# Chlorocebus sabaeus CLTCL1 (Clathrin heavy chain)

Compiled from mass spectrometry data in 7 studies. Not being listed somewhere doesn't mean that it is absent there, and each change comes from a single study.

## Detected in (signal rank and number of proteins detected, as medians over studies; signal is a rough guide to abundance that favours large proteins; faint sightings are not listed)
Vero E6 cells (Chlorocebus sabaeus with Severe acute respiratory syndrome coronavirus 2)	no. 330 of 2900 (6 studies, 210 to 1400)
Vero E6 cells	no. 700 of 5100 (2 studies, 330 to 1100)
COS-7 cells	no. 2200 of 7900 (1 study)